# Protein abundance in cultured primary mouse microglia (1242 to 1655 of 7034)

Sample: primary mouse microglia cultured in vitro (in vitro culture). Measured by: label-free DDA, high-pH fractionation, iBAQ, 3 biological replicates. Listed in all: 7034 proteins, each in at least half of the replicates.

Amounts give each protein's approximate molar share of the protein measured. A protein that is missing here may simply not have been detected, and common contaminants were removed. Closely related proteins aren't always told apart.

Sae1 (SUMO-activating enzyme subunit 1): 69 ppm; Ccdc47 (PAT complex subunit CCDC47): 68 ppm; Plin3 (Perilipin-3): 68 ppm; Dnajc3 (DnaJ homolog subfamily C member 3): 68 ppm; Ubxn1 (UBX domain-containing protein 1): 68 ppm; Psmb9 (Proteasome subunit beta type-9): 68 ppm; U2af1 (Splicing factor U2AF 35 kDa subunit): 68 ppm; Lims1 (LIM and senescent cell antigen-like-containing domain protein 1): 68 ppm; Rigi (Antiviral innate immune response receptor RIG-I): 68 ppm; Pfdn6 (Prefoldin subunit 6): 68 ppm; Ncln (BOS complex subunit NCLN): 68 ppm; Gmfb (Glia maturation factor beta): 68 ppm; Snrpb2 (U2 small nuclear ribonucleoprotein B''): 68 ppm; Plec (Plectin): 67 ppm; Brox (BRO1 domain-containing protein BROX): 67 ppm; Krt18 (Keratin, type I cytoskeletal 18): 67 ppm; Mpc2 (Mitochondrial pyruvate carrier 2): 67 ppm; Ccdc93 (Coiled-coil domain-containing protein 93): 67 ppm; Mbnl2 (Muscleblind-like protein 2): 67 ppm; Col1a2 (Collagen alpha-2(I) chain): 67 ppm; Adrm1 (Proteasomal ubiquitin receptor ADRM1): 66 ppm; Rdx (Radixin): 66 ppm; Ufc1 (Ubiquitin-fold modifier-conjugating enzyme 1): 66 ppm; Atp8b4 (Phospholipid-transporting ATPase): 66 ppm; Tsg101 (Tumor susceptibility gene 101 protein): 66 ppm; Entpd1 (Ectonucleoside triphosphate diphosphohydrolase 1): 66 ppm; Gmfg (Glia maturation factor gamma): 66 ppm; Ephx1 (Epoxide hydrolase 1): 66 ppm.
Lactb2 (Endoribonuclease LACTB2): 66 ppm; Iars1 (Isoleucine--tRNA ligase, cytoplasmic): 65 ppm; Myo1f (Unconventional myosin-If): 65 ppm; Ptgr1 (Prostaglandin reductase 1): 65 ppm; Ddb1 (DNA damage-binding protein 1): 65 ppm; Dnajc8 (DnaJ homolog subfamily C member 8): 65 ppm; Ap1b1 (AP-1 complex subunit beta-1): 65 ppm; Decr1 (2,4-dienoyl-CoA reductase [(3E)-enoyl-CoA-producing], mitochondrial): 65 ppm; Cers2 (Ceramide synthase 2): 65 ppm; Man2b2 (Epididymis-specific alpha-mannosidase): 65 ppm; Unc93b1 (Protein unc-93 homolog B1): 65 ppm; RTRAF (RNA transcription, translation and transport factor protein): 65 ppm; Nipsnap3b (Protein NipSnap homolog 3B): 65 ppm; Hnrnph2 (Heterogeneous nuclear ribonucleoprotein H2): 65 ppm; Smap (Small acidic protein): 65 ppm; Nit2 (Omega-amidase NIT2): 65 ppm; Itga6 (Integrin alpha-6): 65 ppm; Kpna3 (Importin subunit alpha-4): 64 ppm; Iah1 (Isoamyl acetate-hydrolyzing esterase 1 homolog): 64 ppm; Rab35 (Ras-related protein Rab-35): 64 ppm; Srprb (Signal recognition particle receptor subunit beta): 64 ppm; Lpxn (Leupaxin): 64 ppm; Prpsap2 (Phosphoribosyl pyrophosphate synthase-associated protein 2): 64 ppm; Pea15 (Astrocytic phosphoprotein PEA-15): 64 ppm; Magt1 (Dolichyl-diphosphooligosaccharide--protein glycosyltransferase subunit MAGT1): 64 ppm; Serpinb9 (Leukocyte elastase inhibitor): 64 ppm; Parvb (Beta-parvin): 63 ppm; Emc7 (Endoplasmic reticulum membrane protein complex subunit 7): 63 ppm.
Rdh11 (Retinol dehydrogenase 11): 63 ppm; Suclg2 (Succinate--CoA ligase [GDP-forming] subunit beta, mitochondrial): 63 ppm; Vps52 (Vacuolar protein sorting-associated protein 52 homolog): 63 ppm; Upf1 (Regulator of nonsense transcripts 1): 63 ppm; Rtn1 (Reticulon-1): 63 ppm; Phyhd1 (Phytanoyl-CoA dioxygenase domain-containing protein 1): 63 ppm; Atp1b1 (Sodium/potassium-transporting ATPase subunit beta-1): 63 ppm; Cdc42se2 (CDC42 small effector protein 2): 63 ppm; Dazap1 (DAZ-associated protein 1): 62 ppm; Eif5b (Eukaryotic translation initiation factor 5B): 62 ppm; Mt1 (Metallothionein-1): 62 ppm; Srp72 (Signal recognition particle subunit SRP72): 62 ppm; Acadsb (Short/branched chain specific acyl-CoA dehydrogenase, mitochondrial): 62 ppm; Pgrmc2 (Membrane-associated progesterone receptor component 2): 62 ppm; Slc25a20 (Mitochondrial carnitine/acylcarnitine carrier protein): 62 ppm; Itpa (Inosine triphosphate pyrophosphatase): 62 ppm; Stxbp2 (Syntaxin-binding protein 2): 62 ppm; Zmpste24 (CAAX prenyl protease 1 homolog): 62 ppm; Sting1 (Stimulator of interferon genes protein): 62 ppm; Sirt2 (NAD-dependent protein deacetylase sirtuin-2): 62 ppm; Atg3 (Ubiquitin-like-conjugating enzyme ATG3): 62 ppm; Srsf9 (Serine/arginine-rich splicing factor 9): 62 ppm; Srp54 (Signal recognition particle subunit SRP54): 62 ppm; Capn2 (Calpain-2 catalytic subunit): 61 ppm; Mbnl1 (Muscleblind-like protein 1): 61 ppm; Rap1a (Ras-related protein Rap-1A): 61 ppm; Ankfy1 (Rabankyrin-5): 61 ppm; Tars1 (Threonine--tRNA ligase 1, cytoplasmic): 61 ppm.
Mthfd1 (C-1-tetrahydrofolate synthase, cytoplasmic): 61 ppm; Gatd1 (Glutamine amidotransferase-like class 1 domain-containing protein 1): 61 ppm; Gclc (Glutamate--cysteine ligase catalytic subunit): 61 ppm; Smap1 (Stromal membrane-associated protein 1): 61 ppm; Chmp1a (Charged multivesicular body protein 1a): 61 ppm; Sh3bp1 (SH3 domain-binding protein 1): 61 ppm; Nptn (Neuroplastin): 61 ppm; Sh3gl1 (Endophilin-A2): 61 ppm; Arhgap17 (Rho GTPase-activating protein 17): 60 ppm; Snx9 (Sorting nexin-9): 60 ppm; Atp5mj (ATP synthase F(0) complex subunit j, mitochondrial): 60 ppm; Erap1 (Endoplasmic reticulum aminopeptidase 1): 60 ppm; Stat3 (Signal transducer and activator of transcription 3): 60 ppm; Cds2 (Phosphatidate cytidylyltransferase 2): 60 ppm; Nop58 (Nucleolar protein 58): 60 ppm; Apeh (Acylamino-acid-releasing enzyme): 60 ppm; Sqstm1 (Sequestosome-1): 60 ppm; Uba2 (SUMO-activating enzyme subunit 2): 60 ppm; Coro7 (Coronin-7): 59 ppm; Hpcal1 (Hippocalcin-like protein 1): 59 ppm; P2ry12 (P2Y purinoceptor 12): 59 ppm; Txndc12 (Thioredoxin domain-containing protein 12): 59 ppm; Pdlim1 (PDZ and LIM domain protein 1): 59 ppm; Rassf2 (Ras association domain-containing protein 2): 59 ppm; Creb1 (Cyclic AMP-responsive element-binding protein 1): 59 ppm; Ppp2r2a (Serine/threonine-protein phosphatase 2A 55 kDa regulatory subunit B alpha isoform): 59 ppm; Cdipt (CDP-diacylglycerol--inositol 3-phosphatidyltransferase): 59 ppm; Ak3 (GTP:AMP phosphotransferase AK3, mitochondrial): 59 ppm.
Hnrnpll (Heterogeneous nuclear ribonucleoprotein L-like): 59 ppm; Znf207 (BUB3-interacting and GLEBS motif-containing protein ZNF207): 59 ppm; Xpnpep1 (Xaa-Pro aminopeptidase 1): 59 ppm; Eftud2 (116 kDa U5 small nuclear ribonucleoprotein component): 59 ppm; Idh3g (Isocitrate dehydrogenase [NAD] subunit gamma 1, mitochondrial): 59 ppm; Tbcb (Tubulin-folding cofactor B): 59 ppm; Eif2ak2 (Interferon-induced, double-stranded RNA-activated protein kinase): 59 ppm; Lsm4 (U6 snRNA-associated Sm-like protein LSm4): 59 ppm; Acsl1 (Long-chain-fatty-acid--CoA ligase 1): 59 ppm; Csf1r (Macrophage colony-stimulating factor 1 receptor): 59 ppm; Tns3 (Tensin-3): 59 ppm; Fnbp1 (Formin-binding protein 1): 58 ppm; Nt5c2 (Cytosolic purine 5'-nucleotidase): 58 ppm; Col1a1 (Collagen alpha-1(I) chain): 58 ppm; Cpne1 (Copine-1): 58 ppm; Bcat2 (Branched-chain-amino-acid aminotransferase, mitochondrial): 58 ppm; Lilrb4a (Leukocyte immunoglobulin-like receptor subfamily B member 4A): 58 ppm; Myadm (Myeloid-associated differentiation marker): 58 ppm; Ap2a2 (AP-2 complex subunit alpha-2): 58 ppm; Vps4b (Vacuolar protein sorting-associated protein 4B): 58 ppm; Capn1 (Calpain-1 catalytic subunit): 58 ppm; Sash3 (SAM and SH3 domain-containing protein 3): 58 ppm; Ctps2 (CTP synthase 2): 58 ppm; Pfn2 (Profilin-2): 58 ppm; Ndufa7 (NADH dehydrogenase [ubiquinone] 1 alpha subcomplex subunit 7): 58 ppm; Stx4 (Syntaxin-4): 58 ppm; Shmt2 (Serine hydroxymethyltransferase, mitochondrial): 57 ppm; Tuba1a (Tubulin alpha-1A chain): 57 ppm.
Lonp1 (Lon protease homolog, mitochondrial): 57 ppm; Cnn1 (Calponin-1): 57 ppm; Cbfb (Core-binding factor subunit beta): 57 ppm; Psmd9 (26S proteasome non-ATPase regulatory subunit 9): 57 ppm; Napg (Gamma-soluble NSF attachment protein): 57 ppm; Rp2 (Protein XRP2): 57 ppm; B2m (Beta-2-microglobulin): 57 ppm; Csnk2b (Casein kinase II subunit beta): 57 ppm; Gatm (Glycine amidinotransferase, mitochondrial): 57 ppm; Bst2 (Bone marrow stromal antigen 2): 57 ppm; Crkl (Crk-like protein): 57 ppm; Dctn3 (Dynactin subunit 3): 57 ppm; Pin1 (Peptidyl-prolyl cis-trans isomerase NIMA-interacting 1): 57 ppm; Sumo1 (Small ubiquitin-related modifier 1): 56 ppm; Grhpr (Glyoxylate reductase/hydroxypyruvate reductase): 56 ppm; Emd (Emerin): 56 ppm; Atxn10 (Ataxin-10): 56 ppm; Lrp1 (Prolow-density lipoprotein receptor-related protein 1): 56 ppm; Pls3 (Plastin-3): 56 ppm; Fkbp5 (Peptidyl-prolyl cis-trans isomerase FKBP5): 56 ppm; Colgalt1 (Procollagen galactosyltransferase 1): 56 ppm; Crk (Adapter molecule crk): 56 ppm; Rnase4 (Ribonuclease 4): 56 ppm; Ddt (D-dopachrome decarboxylase): 56 ppm; Gls (Glutaminase kidney isoform, mitochondrial): 56 ppm; Eea1 (Early endosome antigen 1): 56 ppm; Ppp3ca (Protein phosphatase 3 catalytic subunit alpha): 56 ppm; Ndufs2 (NADH dehydrogenase [ubiquinone] iron-sulfur protein 2, mitochondrial): 55 ppm.
Acly (ATP-citrate synthase): 55 ppm; Nqo1 (NAD(P)H dehydrogenase [quinone] 1): 55 ppm; Gpd1l (Glycerol-3-phosphate dehydrogenase 1-like protein): 55 ppm; Aldh7a1 (Alpha-aminoadipic semialdehyde dehydrogenase): 55 ppm; Slc7a6 (Y+L amino acid transporter 2): 55 ppm; Ivl (Involucrin): 55 ppm; Arfip1 (Arfaptin-1): 55 ppm; Sf3b2 (Splicing factor 3B subunit 2): 55 ppm; Emc2 (ER membrane protein complex subunit 2): 55 ppm; Dnase2 (Deoxyribonuclease-2-alpha): 55 ppm; Casp3 (Caspase-3): 55 ppm; Rab11fip5 (Rab11 family-interacting protein 5): 55 ppm; Dynlt3 (Dynein light chain Tctex-type 3): 54 ppm; Pdlim4 (PDZ and LIM domain protein 4): 54 ppm; Plxdc2 (Plexin domain-containing protein 2): 54 ppm; Rala (Ras-related protein Ral-A): 54 ppm; Faf2 (FAS-associated factor 2): 54 ppm; Psmb5 (Proteasome subunit beta type-5): 54 ppm; Septin11 (Septin-11): 54 ppm; Ubap2l (Ubiquitin-associated protein 2-like): 54 ppm; Eloc (Elongin-C): 54 ppm; Srm (Spermidine synthase): 54 ppm; Gart (Trifunctional purine biosynthetic protein adenosine-3): 53 ppm; Alg5 (Dolichyl-phosphate beta-glucosyltransferase): 53 ppm; Rap2a (Ras-related protein Rap-2a): 53 ppm; Sf3a1 (Splicing factor 3A subunit 1): 53 ppm; Ddah1 (N(G),N(G)-dimethylarginine dimethylaminohydrolase 1): 53 ppm; Ifit2 (Interferon-induced protein with tetratricopeptide repeats 2): 53 ppm.
Otulinl (Inactive ubiquitin thioesterase OTULINL): 53 ppm; Sparc (SPARC): 53 ppm; Kdelr1 (ER lumen protein-retaining receptor 1): 53 ppm; Casp1 (Caspase-1): 53 ppm; Stmn1 (Stathmin): 53 ppm; Slc25a12 (Electrogenic aspartate/glutamate antiporter SLC25A12, mitochondrial): 53 ppm; Apmap (Adipocyte plasma membrane-associated protein): 53 ppm; Hebp1 (Heme-binding protein 1): 53 ppm; Puf60 (Poly(U)-binding-splicing factor PUF60): 53 ppm; Ndufa2 (NADH dehydrogenase [ubiquinone] 1 alpha subcomplex subunit 2): 53 ppm; Acox3 (Peroxisomal acyl-coenzyme A oxidase 3): 53 ppm; Sfxn1 (Sideroflexin-1): 53 ppm; Mrpl12 (Large ribosomal subunit protein bL12m): 53 ppm; Eif2a (Eukaryotic translation initiation factor 2A): 53 ppm; Ccdc86 (Coiled-coil domain-containing protein 86): 53 ppm; Snrnp40 (U5 small nuclear ribonucleoprotein 40 kDa protein): 53 ppm; Dhcr7 (7-dehydrocholesterol reductase): 53 ppm; Chmp1b1 (Charged multivesicular body protein 1B1): 53 ppm; Dpm1 (Dolichol-phosphate mannosyltransferase subunit 1): 52 ppm; Ube2z (Ubiquitin-conjugating enzyme E2 Z): 52 ppm; Pgrmc1 (Membrane-associated progesterone receptor component 1): 52 ppm; Pafah1b3 (Platelet-activating factor acetylhydrolase IB subunit alpha1): 52 ppm; Hs1bp3 (HCLS1-binding protein 3): 52 ppm; Atg7 (Ubiquitin-like modifier-activating enzyme ATG7): 52 ppm; Chtop (Chromatin target of PRMT1 protein): 52 ppm; Vamp7 (Vesicle-associated membrane protein 7): 52 ppm; H6pd (GDH/6PGL endoplasmic bifunctional protein): 52 ppm; Taf15 (TAF15 RNA polymerase II, TATA box binding protein (TBP)-associated factor): 52 ppm.
Csnk2a2 (Casein kinase II subunit alpha'): 52 ppm; Pck2 (Phosphoenolpyruvate carboxykinase [GTP], mitochondrial): 52 ppm; Plaa (Phospholipase A-2-activating protein): 52 ppm; Ncstn (Nicastrin): 52 ppm; Emc1 (ER membrane protein complex subunit 1): 52 ppm; Top1 (DNA topoisomerase 1): 52 ppm; Msra (Mitochondrial peptide methionine sulfoxide reductase): 52 ppm; FAM120A (Constitutive coactivator of PPAR-gamma-like protein 1): 51 ppm; Tmed5 (Transmembrane emp24 domain-containing protein 5): 51 ppm; Numa1 (Nuclear mitotic apparatus protein 1): 51 ppm; Nudt5 (ADP-sugar pyrophosphatase): 51 ppm; Pld4 (5'-3' exonuclease PLD4): 51 ppm; Cr1l (Complement component receptor 1-like protein): 51 ppm; Ndufv1 (NADH dehydrogenase [ubiquinone] flavoprotein 1, mitochondrial): 51 ppm; Cept1 (Choline/ethanolaminephosphotransferase 1): 51 ppm; Actl6a (Actin-like protein 6A): 51 ppm; Mtatp6 (ATP synthase F(0) complex subunit a): 51 ppm; Apool (MICOS complex subunit Mic27): 51 ppm; Hgs (Hepatocyte growth factor-regulated tyrosine kinase substrate): 51 ppm; Bak1 (Bcl-2 homologous antagonist/killer): 51 ppm; Soat1 (Sterol O-acyltransferase 1): 51 ppm; Cd2ap (CD2-associated protein): 51 ppm; C1qtnf3 (Complement C1q tumor necrosis factor-related protein 3): 50 ppm; Nipsnap2 (Protein NipSnap homolog 2): 50 ppm; Pycr3 (Pyrroline-5-carboxylate reductase 3): 50 ppm; Gpx1 (Glutathione peroxidase 1): 50 ppm; Fubp3 (Far upstream element (FUSE) binding protein 3): 50 ppm; Srp68 (Signal recognition particle subunit SRP68): 50 ppm.
Hspb1 (Heat shock protein beta-1): 50 ppm; Snap29 (Synaptosomal-associated protein 29): 50 ppm; Hm13 (Signal peptide peptidase): 50 ppm; Sf1 (Splicing factor 1): 50 ppm; Isyna1 (Inositol-3-phosphate synthase 1): 50 ppm; Aco1 (Cytoplasmic aconitate hydratase): 50 ppm; Pla2g4a (Cytosolic phospholipase A2): 50 ppm; Srsf10 (Serine/arginine-rich splicing factor 10): 50 ppm; Atxn2l (Ataxin-2-like protein): 50 ppm; Dcps (m7GpppX diphosphatase): 50 ppm; Cmpk2 (UMP-CMP kinase 2, mitochondrial): 49 ppm; Lamtor2 (Ragulator complex protein LAMTOR2): 49 ppm; Umps (Uridine 5'-monophosphate synthase): 49 ppm; Tubb2a (Tubulin beta-2A chain): 49 ppm; Rcn2 (Reticulocalbin-2): 49 ppm; Msr1 (Macrophage scavenger receptor types I and II): 49 ppm; Prpf8 (Pre-mRNA-processing-splicing factor 8): 49 ppm; Smarcc2 (SWI/SNF complex subunit SMARCC2): 49 ppm; Acot9/Acot10 (Acyl-coenzyme A thioesterase 9, mitochondrial): 49 ppm; Jpt2 (Jupiter microtubule associated homolog 2): 49 ppm; Agpat3 (1-acyl-sn-glycerol-3-phosphate acyltransferase gamma): 49 ppm; Gorasp2 (Golgi reassembly-stacking protein 2): 49 ppm; Cd47 (Leukocyte surface antigen CD47): 49 ppm; Rpl22l1 (Ribosomal protein eL22-like 1): 49 ppm; Mat2b (Methionine adenosyltransferase 2 subunit beta): 49 ppm; Npc1 (NPC intracellular cholesterol transporter 1): 49 ppm; Slc29a3 (Equilibrative nucleoside transporter 3): 49 ppm; Snrpf (Small nuclear ribonucleoprotein F): 49 ppm.
Aimp2 (Aminoacyl tRNA synthase complex-interacting multifunctional protein 2): 49 ppm; Clptm1 (Putative lipid scramblase CLPTM1): 49 ppm; Zbp1 (Z-DNA-binding protein 1): 49 ppm; Mars1 (Methionine--tRNA ligase, cytoplasmic): 49 ppm; Lcp2 (Lymphocyte cytosolic protein 2): 49 ppm; Clec7a (C-type lectin domain family 7 member A): 49 ppm; Gstm5 (Glutathione S-transferase Mu 5): 49 ppm; Nrbp1 (Nuclear receptor-binding protein): 48 ppm; Prkcb (Protein kinase C beta type): 48 ppm; Ubqln2 (Ubiquilin-2): 48 ppm; Cast (Calpastatin): 48 ppm; G3bp2 (Ras GTPase-activating protein-binding protein 2): 48 ppm; Sec23b (Protein transport protein Sec23B): 48 ppm; Rab4b (Ras-related protein Rab-4B): 48 ppm; Lrrc47 (Leucine-rich repeat-containing protein 47): 48 ppm; Arhgef2 (Rho guanine nucleotide exchange factor 2): 48 ppm; Endod1 (Endonuclease domain-containing 1 protein): 48 ppm; Ero1a (ERO1-like protein alpha): 48 ppm; Pabpn1 (Polyadenylate-binding protein 2): 48 ppm; Dnm1l (Dynamin-1-like protein): 48 ppm; Ddx19a (ATP-dependent RNA helicase DDX19A): 48 ppm; Fech (Ferrochelatase, mitochondrial): 48 ppm; Ppp1cc (Serine/threonine-protein phosphatase PP1-gamma catalytic subunit): 48 ppm; Ap1s1 (AP-1 complex subunit sigma-1A): 48 ppm; Epn1 (Epsin-1): 48 ppm; Ipo7 (Importin-7): 48 ppm; Fubp1 (Far upstream element-binding protein 1): 47 ppm; Hmgcl (Hydroxymethylglutaryl-CoA lyase, mitochondrial): 47 ppm.
Trpv2 (Transient receptor potential cation channel subfamily V member 2): 47 ppm; Ndufs3 (NADH dehydrogenase [ubiquinone] iron-sulfur protein 3, mitochondrial): 47 ppm; Sephs1 (Selenide, water dikinase 1): 47 ppm; Vps26b (Vacuolar protein sorting-associated protein 26B): 47 ppm; Slc25a10 (Mitochondrial dicarboxylate carrier): 47 ppm; Sdf4 (45 kDa calcium-binding protein): 47 ppm; Wbp2 (WW domain-binding protein 2): 47 ppm; Parp1 (Poly [ADP-ribose] polymerase 1): 47 ppm; Etfdh (Electron transfer flavoprotein-ubiquinone oxidoreductase, mitochondrial): 47 ppm; Hck (Tyrosine-protein kinase HCK): 47 ppm; Lpcat3 (Lysophospholipid acyltransferase 5): 47 ppm; Abraxas2 (BRISC complex subunit Abraxas 2): 47 ppm; Stx8 (Syntaxin-8): 47 ppm; Cnpy3 (Protein canopy homolog 3): 47 ppm; Slc25a13 (Electrogenic aspartate/glutamate antiporter SLC25A13, mitochondrial): 47 ppm; Mybbp1a (Myb-binding protein 1A): 46 ppm; Uchl1 (Ubiquitin carboxyl-terminal hydrolase isozyme L1): 46 ppm; Micos13 (MICOS complex subunit MIC13): 46 ppm; Impdh2 (Inosine-5'-monophosphate dehydrogenase 2): 46 ppm; Derl1 (Derlin-1): 46 ppm; Cops6 (COP9 signalosome complex subunit 6): 46 ppm; Hgsnat (Heparan-alpha-glucosaminide N-acetyltransferase): 46 ppm; Cryz (Quinone oxidoreductase): 46 ppm; Arl6ip1 (ADP-ribosylation factor-like protein 6-interacting protein 1): 46 ppm; Adprs (ADP-ribosylhydrolase ARH3): 46 ppm; Tmem205 (Transmembrane protein 205): 46 ppm; Pigs (GPI-anchor transamidase component PIGS): 46 ppm; Nme3 (Nucleoside diphosphate kinase 3): 46 ppm.
Mmp12 (Macrophage metalloelastase): 46 ppm; Niban1 (Protein Niban 1): 46 ppm; Vps33a (Vacuolar protein sorting-associated protein 33A): 46 ppm; Snx27 (Sorting nexin-27): 46 ppm; Ube2h (Ubiquitin-conjugating enzyme E2 H): 45 ppm; Csde1 (Cold shock domain-containing protein E1): 45 ppm; Arl3 (ADP-ribosylation factor-like protein 3): 45 ppm; Ppme1 (Protein phosphatase methylesterase 1): 45 ppm; Actr1b (Beta-centractin): 45 ppm; Cnn2 (Calponin-2): 45 ppm; Prkag1 (5'-AMP-activated protein kinase subunit gamma-1): 45 ppm; Ccdc22 (Coiled-coil domain-containing protein 22): 45 ppm; Tmpo (Lamina-associated polypeptide 2, isoforms alpha/zeta): 45 ppm; Septin9 (Septin-9): 45 ppm; Vbp1 (Prefoldin subunit 3): 45 ppm; Clcn7 (H(+)/Cl(-) exchange transporter 7): 45 ppm; Ndufs4 (NADH dehydrogenase [ubiquinone] iron-sulfur protein 4, mitochondrial): 45 ppm; Sts (Steryl-sulfatase): 45 ppm; Vps25 (Vacuolar protein-sorting-associated protein 25): 45 ppm; Ndufa9 (NADH dehydrogenase [ubiquinone] 1 alpha subcomplex subunit 9, mitochondrial): 44 ppm; Nploc4 (Nuclear protein localization protein 4 homolog): 44 ppm; Bag1 (BAG family molecular chaperone regulator 1): 44 ppm; Pf4 (Platelet factor 4): 44 ppm; Pitpnb (Phosphatidylinositol transfer protein beta isoform): 44 ppm; Pcca (Propionyl-CoA carboxylase alpha chain, mitochondrial): 44 ppm; Lnpep (Leucyl-cystinyl aminopeptidase): 44 ppm; Uchl5 (Ubiquitin carboxyl-terminal hydrolase isozyme L5): 44 ppm; Kif13b (Kinesin-like protein): 44 ppm.
Ankrd44 (Serine/threonine-protein phosphatase 6 regulatory ankyrin repeat subunit B): 44 ppm; Polr2k (DNA-directed RNA polymerases I, II, and III subunit RPABC4): 44 ppm, seen in 2 of 3; Tes (Testin): 44 ppm; Mthfd2l (Bifunctional methylenetetrahydrofolate dehydrogenase/cyclohydrolase 2, mitochondrial): 44 ppm, seen in 2 of 3; Arsa (Arylsulfatase A): 44 ppm; Thrap3 (Thyroid hormone receptor-associated protein 3): 44 ppm; Aifm1 (Apoptosis-inducing factor 1, mitochondrial): 44 ppm; Crybb1 (Beta-crystallin B1): 44 ppm; Dennd10 (DENN domain-containing protein 10): 44 ppm; Aup1 (Lipid droplet-regulating VLDL assembly factor AUP1): 43 ppm; Oxsr1 (Serine/threonine-protein kinase OSR1): 43 ppm; Stoml2 (Stomatin-like protein 2, mitochondrial): 43 ppm; Plbd2 (Putative phospholipase B-like 2): 43 ppm; Btk (Tyrosine-protein kinase BTK): 43 ppm; Adap2 (Arf-GAP with dual PH domain-containing protein 2): 43 ppm; Lars1 (Leucine--tRNA ligase, cytoplasmic): 43 ppm; Pkn1 (Serine/threonine-protein kinase N1): 43 ppm; Snrnp200 (U5 small nuclear ribonucleoprotein 200 kDa helicase): 43 ppm; Cbr4 (3-oxoacyl-[acyl-carrier-protein] reductase): 43 ppm; Commd10 (COMM domain-containing protein 10): 43 ppm; Samm50 (Sorting and assembly machinery component 50 homolog): 43 ppm; Trappc6b (Trafficking protein particle complex subunit 6B): 43 ppm; Sf3a3 (Splicing factor 3A subunit 3): 43 ppm; Trim25 (E3 ubiquitin/ISG15 ligase TRIM25): 43 ppm; Itga5 (Integrin alpha-5): 43 ppm; Map1s (Microtubule-associated protein 1S): 43 ppm; Mtch1 (Mitochondrial carrier homolog 1): 43 ppm; Apip (Methylthioribulose-1-phosphate dehydratase): 43 ppm.
Adk (Adenosine kinase): 43 ppm; Trappc5 (Trafficking protein particle complex subunit 5): 43 ppm; Fxr1 (RNA-binding protein FXR1): 43 ppm; Nup62 (Nuclear pore glycoprotein p62): 43 ppm; Fam162a (Protein FAM162A): 43 ppm; Yif1b (Protein YIF1B): 42 ppm; Acot7 (Cytosolic acyl coenzyme A thioester hydrolase): 42 ppm; Emc8 (ER membrane protein complex subunit 8): 42 ppm; Stat2 (Signal transducer and activator of transcription 2): 42 ppm; Ndufb7 (NADH dehydrogenase [ubiquinone] 1 beta subcomplex subunit 7): 42 ppm; Aldh3b1 (Aldehyde dehydrogenase family 3 member B1): 42 ppm; Mboat7 (Membrane-bound acylglycerophosphatidylinositol O-acyltransferase MBOAT7): 42 ppm; Akr1b8 (Aldose reductase-related protein 2): 42 ppm; Srgap2 (SLIT-ROBO Rho GTPase-activating protein 2): 42 ppm; Ech1 (Delta(3,5)-Delta(2,4)-dienoyl-CoA isomerase, mitochondrial): 42 ppm; Snrpc (U1 small nuclear ribonucleoprotein C): 42 ppm; Dkc1 (H/ACA ribonucleoprotein complex subunit DKC1): 42 ppm; Pgp (Glycerol-3-phosphate phosphatase): 42 ppm; Emc3 (ER membrane protein complex subunit 3): 42 ppm; Gga1 (ADP-ribosylation factor-binding protein GGA1): 42 ppm; Ppp1r18 (Phostensin): 42 ppm; Tcea1 (Transcription elongation factor A protein 1): 42 ppm.